**Lyophilized versus flash-frozen Klebsiella pneumoniae KC89 cell pellets before bead-beating**

Cultures of a multi-drug resistant clinical Klebsiella pneumoniae isolate were split into a freeze-dried half and a flash-frozen half. Both halves were then bead-beaten and extracted identically. The comparison therefore measures how pre-treatment changes protein recovery from the same cells.

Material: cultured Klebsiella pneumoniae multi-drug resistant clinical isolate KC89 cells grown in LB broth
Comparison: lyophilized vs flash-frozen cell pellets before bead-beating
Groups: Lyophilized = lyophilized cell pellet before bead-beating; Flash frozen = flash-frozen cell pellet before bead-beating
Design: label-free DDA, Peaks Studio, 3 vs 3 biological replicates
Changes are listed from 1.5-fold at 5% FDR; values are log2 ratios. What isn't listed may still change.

Of 1182 proteins tested, 27 were higher and none lower in “Lyophilized” than in “Flash frozen”.

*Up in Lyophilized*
gene,accession,protein,log2 ratio,replicates agreeing
rplB,A0A0H3GWL9,Large ribosomal subunit protein uL2,+6.0,3/3
rpsL,A0A0H3GU37,Small ribosomal subunit protein uS12,+4.3,3/3
KPHS_43470,A0A0H3GSS7,MrkA fimbrial protein,+3.4,3/3
rpsN,A0A0H3GWK7,Small ribosomal subunit protein uS14,+2.5,3/3
rpsC,A0A0H3GU21,Small ribosomal subunit protein uS3,+2.4,3/3
KPHS_48460,A0A0H3H3V1,Small ribosomal subunit protein uS11,+2.4,3/3
pcnB,A0A0H3GJH7,Poly(A) polymerase I,+2.3,3/3
KPHS_21680,A0A0H3GS34,Pseudouridine synthase,+2.3,3/3
rplP,A0A0H3H3W4,Large ribosomal subunit protein uL16,+2.1,3/3
rpsS,A0A0H3GYB7,Small ribosomal subunit protein uS19,+1.8,3/3
KPHS_51020,A0A0H3GUP6,PTS system mannitol-specific EIICBA component,+1.7,3/3
rpsD,A0A0H3GWI6,Small ribosomal subunit protein uS4,+1.7,3/3
rplQ,A0A0H3GZ86,Large ribosomal subunit protein bL17,+1.6,3/3
rplX,A0A0H3GU18,Large ribosomal subunit protein uL24,+1.6,3/3
yidC,A0A0H3H4V7,Membrane protein insertase YidC,+1.5,3/3
KPHS_11340,A0A0H3GP15,Ubiquinol oxidase subunit 2,+1.5,3/3
KPHS_04990,A0A0H3GMH8,Trehalose(Maltose)-specific PTS system components IIBC,+1.4,3/3
KPHS_11330,A0A0H3GNJ6,Cytochrome bo(3) ubiquinol oxidase subunit 1,+1.4,3/3
atpB,A0A0H3H0K2,ATP synthase subunit a,+1.4,3/3
rpsR,A0A0H3GHD3,Small ribosomal subunit protein bS18,+1.4,3/3
rpsG,A0A0H3H3X4,Small ribosomal subunit protein uS7,+1.4,3/3
KPHS_02570,A0A0H3GGU7,Maltose/maltodextrin transport system permease protein,+1.3,3/3
rpsM,A0A0H3GU10,Small ribosomal subunit protein uS13,+1.2,3/3

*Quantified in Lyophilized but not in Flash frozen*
gene,accession,name,replicates detected
KPHS_49310,A0A0H3H420,Ferrous iron transport protein B,3/3
smpB,A0A0H3H1S8,SsrA-binding protein,3/3
KPHS_45630,A0A0H3GYI7,1-acyl-sn-glycerol-3-phosphate acyltransferase,3/3
KPHS_49820,A0A0H3GUD7,Cell division protein FtsX,3/3

Ribosomal proteins are the largest group of gains after freeze-drying, alongside membrane proteins such as YidC, ATP synthase subunit a, cytochrome bo3 oxidase subunits, PTS sugar transporters and FeoB. The type 3 fimbrial subunit MrkA is also recovered better. These are extraction effects, not expression changes.